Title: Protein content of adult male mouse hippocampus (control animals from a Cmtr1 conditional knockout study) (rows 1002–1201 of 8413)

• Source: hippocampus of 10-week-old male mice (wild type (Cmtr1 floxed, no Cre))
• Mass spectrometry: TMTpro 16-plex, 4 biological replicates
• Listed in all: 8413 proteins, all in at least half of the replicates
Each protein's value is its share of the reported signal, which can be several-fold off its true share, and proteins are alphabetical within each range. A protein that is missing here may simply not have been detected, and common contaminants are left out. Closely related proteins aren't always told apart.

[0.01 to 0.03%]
• Acad8, Isobutyryl-CoA dehydrogenase, mitochondrial [A0A0R4J0P1]
• Acadl, Long-chain specific acyl-CoA dehydrogenase, mitochondrial [A0A0R4J083]
• Acadvl, Very long-chain specific acyl-CoA dehydrogenase, mitochondrial [P50544]
• Acap2, Arf-GAP with coiled-coil, ANK repeat and PH domain-containing protein 2 [A0A338P6P6]
• Actr1a, Alpha-centractin [P61164]
• Adcy9, Adenylate cyclase type 9 [P51830]
• Adgrl1, Adhesion G protein-coupled receptor L1 [E9Q3V9]
• Adss2, Adenylosuccinate synthetase isozyme 2 [P46664]
• Agk, Acylglycerol kinase, mitochondrial [Q9ESW4]
• Agpat3, 1-acyl-sn-glycerol-3-phosphate acyltransferase gamma [Q9D517]
• Aifm1, Apoptosis-inducing factor 1, mitochondrial [B1AU25]
• Akt3, RAC-gamma serine/threonine-protein kinase [Q9WUA6]
• Aldh4a1, Delta-1-pyrroline-5-carboxylate dehydrogenase, mitochondrial [Q8CHT0]
• Ampd2, AMP deaminase 2 [Q9DBT5]
• Ank1, Ankyrin-1 [A0A0R4J1N7]
• Anxa7, Annexin A7 [Q07076]
• Ap2s1, AP-2 complex subunit sigma [P62743]
• Arhgap32, Rho GTPase-activating protein 32 [Q811P8]
• Arhgap44, Rho GTPase-activating protein 44 [Q5SSM3]
• Arhgef7, Rho guanine nucleotide exchange factor 7 [Q9ES28]
• Arpc3, Actin-related protein 2/3 complex subunit 3 [Q9JM76]
• Asap1, Arf-GAP with SH3 domain, ANK repeat and PH domain-containing protein 1 [H3BJY2]
• Asl, Argininosuccinate lyase [Q91YI0]
• Atcay, Caytaxin [Q8BHE3]
• Atp5mf, ATP synthase F(0) complex subunit f, mitochondrial [P56135]
• Atp5mk, ATP synthase F(0) complex subunit k, mitochondrial [Q78IK2]
• Avl9, Late secretory pathway protein AVL9 homolog [Q80U56]
• Bcap31, B-cell receptor-associated protein 31 [Q61335]
• Bcr, Breakpoint cluster region protein [Q6PAJ1]
• Blvra, Biliverdin reductase A [Q9CY64]
• Braf, Serine/threonine-protein kinase B-raf [A0A7N4FLU7]
• Bsg, Basigin [P18572]
• C1qbp, Complement component 1 Q subcomponent-binding protein, mitochondrial [Q8R5L1]
• Cacna1a, Voltage-dependent P/Q-type calcium channel subunit alpha [A0A571BET0]
• Cacna2d3, Voltage-dependent calcium channel subunit alpha-2/delta-3 [Q9Z1L5]
• Cadm4, Cell adhesion molecule 4 [Q8R464]
• Calcoco1, Calcium-binding and coiled-coil domain-containing protein 1 [Q8CGU1]
• Camk2d, Calcium/calmodulin-dependent protein kinase [E9Q1T1]
• Camk4, Calcium/calmodulin-dependent protein kinase IV [Q8BGR3]
• Camkk1, Calcium/calmodulin-dependent protein kinase kinase 1 [Q8VBY2]
• Capn5, Calpain-5 [O08688]
• Ccar2, Cell cycle and apoptosis regulator protein 2 [Q8VDP4]
• Chmp4b, Charged multivesicular body protein 4b [Q9D8B3]
• Clint1, Clathrin interactor 1 [Q5SUH6]
• Clta, Clathrin light chain [B1AWD9]
• Clu, Clusterin [Q06890]
• Cntnap2, Contactin-associated protein-like 2 [E9QNF7]
• Copg2, Coatomer subunit gamma-2 [Q9QXK3]
• Cops3, COP9 signalosome complex subunit 3 [O88543]
• Coro7, Coronin-7 [Q9D2V7]
• Ctnnd1, Catenin delta-1 [P30999]
• Cyb5r3, NADH-cytochrome b5 reductase 3 [Q9DCN2]
• Cyfip1, Cytoplasmic FMR1-interacting protein 1 [Q7TMB8]
• Ddx46, Probable ATP-dependent RNA helicase DDX46 [Q569Z5]
• Ddx6, Probable ATP-dependent RNA helicase DDX6 [P54823]
• Dhx15, ATP-dependent RNA helicase DHX15 [O35286]
• Dip2b, Disco-interacting protein 2 homolog B [Q3UH60]
• Dlgap2, Disks large-associated protein 2 [Q0VF59]
• Dnaja1, DnaJ homolog subfamily A member 1 [P63037]
• Dnajc13, DnaJ heat shock protein family (Hsp40) member C13 [D4AFX7]
• Dock10, Dedicator of cytokinesis protein 10 [Q8BZN6]
• Dpp10, Inactive dipeptidyl peptidase 10 [E9QN98]
• Dpp3, Dipeptidyl peptidase 3 [Q99KK7]
• Dtna, Dystrobrevin alpha [Q9D2N4]
• Echdc1, Ethylmalonyl-CoA decarboxylase [Q9D9V3]
• Ecpas, Proteasome adapter and scaffold protein ECM29 [Q6PDI5]
• Eef1b, Elongation factor 1-beta [O70251]
• Efr3b, Protein EFR3 homolog B [Q6ZQ18]
• Eif2s1, Eukaryotic translation initiation factor 2 subunit 1 [Q6ZWX6]
• Eif4b, Eukaryotic translation initiation factor 4B [Q8BGD9]
• Elob, Elongin-B [P62869]
• Emc1, ER membrane protein complex subunit 1 [Q8C7X2]
• Epn2, Epsin-2 [J3QNT7]
• Eps15, Epidermal growth factor receptor substrate 15 [P42567]
• Exoc1, Exocyst complex component 1 [Q6P1Y9]
• Exoc5, Exocyst complex component 5 [Q3TPX4]
• Exoc6b, Exocyst complex component 6B [A6H5Z3]
• Fbxo2, F-box only protein 2 [Q80UW2]
• Flnb, Filamin-B [Q80X90]
• Fth1, Ferritin heavy chain [P09528]
• Gad1, Glutamate decarboxylase 1 [P48318]
• Gad2, Glutamate decarboxylase 2 [P48320]
• Gcc2, GRIP and coiled-coil domain-containing protein 2 [Q8CHG3]
• Gja1, Gap junction alpha-1 protein [P23242]
• Gnai1, Guanine nucleotide-binding protein G(i) subunit alpha-1 [B2RSH2]
• Gnas, Guanine nucleotide-binding protein G(s) subunit alpha isoforms short [Z4YKV1]
• Gpm6b, Neuronal membrane glycoprotein M6-b [A2AEG3]
• Gpx4, Phospholipid hydroperoxide glutathione peroxidase GPX4 [O70325]
• Grin2a, Glutamate receptor ionotropic, NMDA 2A [P35436]
• Grm1, Metabotropic glutamate receptor 1 [P97772]
• Gsk3b, Glycogen synthase kinase-3 beta [E9QAQ5]
• Gsn, Gelsolin [P13020]
• Gspt1, Eukaryotic peptide chain release factor GTP-binding subunit ERF3A [Q8R050]
• Gtf2i, General transcription factor II-I [Q3UHU8]
• H1-0, Histone H1.0 [P10922]
• Hars1, Histidine--tRNA ligase, cytoplasmic [Q61035]
• Hexb, Beta-hexosaminidase subunit beta [P20060]
• Hnrnpa1, Helix-destabilizing protein [Q5EBP8]
• Hook3, Protein Hook homolog 3 [Q8BUK6]
• Hp1bp3, Heterochromatin protein 1-binding protein 3 [Q3TEA8]
• Ide, Insulin-degrading enzyme [Q8CGB9]
• Ilf3, Interleukin enhancer-binding factor 3 [Q9Z1X4]
• Ipo7, Importin-7 [Q9EPL8]
• Itgav, Integrin alpha-V [P43406]
• Kctd4, BTB/POZ domain-containing protein KCTD4 [Q9D7X1]
• Klc1, Kinesin light chain [Q8CD76]
• Lin7a, Protein lin-7 homolog A [Q8JZS0]
• Luzp1, Leucine zipper protein 1 [Q8R4U7]
• Lypla2, Acyl-protein thioesterase 2 [Q9WTL7]
• Map1lc3a, Microtubule-associated protein 1 light chain 3 alpha [Q91VR7]
• Map7d2, MAP7 domain-containing protein 2 [A2AG50]
• Mapk3, Mitogen-activated protein kinase 3 [Q63844]
• Mapre1, Microtubule-associated protein RP/EB family member 1 [Q61166]
• Marcks, Myristoylated alanine-rich C-kinase substrate [P26645]
• Mat2a, S-adenosylmethionine synthase isoform type-2 [Q3THS6]
• Mgll, Monoglyceride lipase [D3YYS6]
• Mmut, Methylmalonyl-CoA mutase, mitochondrial [P16332]
• Msn, Moesin [P26041]
• Mtarc2, Mitochondrial amidoxime reducing component 2 [Q922Q1]
• Mthfd1l, Monofunctional C1-tetrahydrofolate synthase, mitochondrial [Q3V3R1]
• Nap1l1, Nucleosome assembly protein 1-like 1 [Q8BSH9]
• Nap1l4, Nap1l4 protein [B7ZNL2]
• Nav1, Neuron navigator 1 [Q8CH77]
• Ndufb5, NADH dehydrogenase [ubiquinone] 1 beta subcomplex subunit 5, mitochondrial [Q9CQH3]
• Ndufb8, NADH dehydrogenase [ubiquinone] 1 beta subcomplex subunit 8, mitochondrial [Q9D6J5]
• Nfs1, Cysteine desulfurase [Q9Z1J3]
• Nln, Neurolysin, mitochondrial [Q91YP2]
• Nmt1, Glycylpeptide N-tetradecanoyltransferase 1 [O70310]
• Nrp1, Neuropilin-1 [P97333]
• Ntrk2, BDNF/NT-3 growth factors receptor [P15209]
• Oplah, 5-oxoprolinase [Q8K010]
• Osbp, Oxysterol-binding protein 1 [Q3B7Z2]
• Pa2g4, Proliferation-associated protein 2G4 [P50580]
• Pck2, Phosphoenolpyruvate carboxykinase (GTP) [A0A0R4J0G0]
• Pdk3, [Pyruvate dehydrogenase (acetyl-transferring)] kinase isozyme 3, mitochondrial [Q922H2]
• Pgrmc1, Membrane-associated progesterone receptor component 1 [O55022]
• Pitpnm1, Membrane-associated phosphatidylinositol transfer protein 1 [O35954]
• Pitpnm2, Membrane-associated phosphatidylinositol transfer protein 2 [E9PYJ7]
• Pitrm1, Presequence protease, mitochondrial [Q8K411]
• Pkp4, Plakophilin-4 [A2AS45]
• Plcg1, 1-phosphatidylinositol 4,5-bisphosphate phosphodiesterase gamma-1 [Q62077]
• Ppp3cb, Serine/threonine-protein phosphatase 2B catalytic subunit beta isoform [P48453]
• Ppp6c, Serine/threonine-protein phosphatase 6 catalytic subunit [Q9CQR6]
• Prkacb, cAMP-dependent protein kinase catalytic subunit beta [P68181]
• Prkar1a, cAMP-dependent protein kinase type I-alpha regulatory subunit [Q9DBC7]
• Prmt1, Protein arginine N-methyltransferase 1 [Q9JIF0]
• Prnp, Major prion protein [P04925]
• Prrc2a, Protein PRRC2A [Q7TSC1]
• Psap, Prosaposin [Q61207]
• Psma4, Proteasome subunit alpha type-4 [Q9R1P0]
• Psma7, Proteasome subunit alpha type-7 [Q9Z2U0]
• Psmb7, Proteasome subunit beta type-7 [P70195]
• Psmd6, 26S proteasome non-ATPase regulatory subunit 6 [Q99JI4]
• Ptpn23, Tyrosine-protein phosphatase non-receptor type 23 [Q6PB44]
• Rab8b, Ras-related protein Rab-8B [P61028]
• Rap1a, Ras-related protein Rap-1A [P62835]
• Rnh1, Ribonuclease inhibitor [Q91VI7]
• Rpl13, Large ribosomal subunit protein eL13 [P47963]
• Rpl26, Large ribosomal subunit protein uL24 [P61255]
• Rplp0, Large ribosomal subunit protein uL10 [P14869]
• Rps16, Small ribosomal subunit protein uS9 [P14131]
• Rpsa, Small ribosomal subunit protein uS2 [P14206]
• Rtcb, RNA-splicing ligase RtcB homolog [Q99LF4]
• Sae1, SUMO-activating enzyme subunit 1 [Q9R1T2]
• Sec14l2, SEC14-like protein 2 [Q99J08]
• Sec23a, Protein transport protein SEC23 [E9Q1S3]
• Sec23ip, SEC23-interacting protein [G3X928]
• Sec24c, Sec24-related gene family, member C (S. cerevisiae) [G3X972]
• Septin6, Septin-6 [Q9R1T4]
• Serbp1, SERPINE1 mRNA-binding protein 1 [Q9CY58]
• Serpina1c, Alpha-1-antitrypsin 1-3 [A0A0R4J0X5]
• Sfxn5, Sideroflexin-5 [Q925N0]
• Shroom2, Protein Shroom2 [A2ALU4]
• Sik3, Serine/threonine-protein kinase SIK3 [Q6P4S6]
• Slc32a1, Vesicular inhibitory amino acid transporter [O35633]
• Slc6a17, Transporter [A0A0R4J087]
• Smc1a, Structural maintenance of chromosomes protein 1A [Q9CU62]
• Smc3, Structural maintenance of chromosomes protein 3 [Q9CW03]
• Smchd1, Structural maintenance of chromosomes flexible hinge domain-containing protein 1 [Q6P5D8]
• Snx1, Sorting nexin-1 [Q6NZD2]
• Snx6, Sorting nexin-6 [Q6P8X1]
• Specc1, Cytospin-B [A0A0J9YTU3]
• Srsf1, Serine/arginine-rich splicing factor 1 [H7BX95]
• Ssb, Lupus La protein homolog [P32067]
• Stk24, Serine/threonine-protein kinase 24 [Q99KH8]
• Tanc2, Protein TANC2 [A2A690]
• Taok2, Serine/threonine-protein kinase TAO2 [Q6ZQ29]
• Tfrc, Transferrin receptor protein 1 [Q62351]
• Thrap3, Thyroid hormone receptor-associated protein 3 [Q569Z6]
• Twf1, Twinfilin-1 [Q91YR1]
• Txnl1, Thioredoxin-like protein 1 [A0A498WGD8]
• Txnrd1, Thioredoxin reductase 1, cytoplasmic [Q9JMH6]
• Uba6, Ubiquitin-like modifier-activating enzyme 6 [Q8C7R4]
• Ube2m, NEDD8-conjugating enzyme Ubc12 [P61082]
• Ube2n, Ubiquitin-conjugating enzyme E2 N [P61089]
• Uqcrb, Cytochrome b-c1 complex subunit 7 [Q9CQB4]
• Wdr48, WD repeat-containing protein 48 [Q8BH57]
• Xpo7, Exportin-7 [Q9EPK7]
• Ylpm1, YLP motif-containing protein 1 [D3YWX2]
• Zfp638, Zinc finger protein 638 [A0A0N4SV80]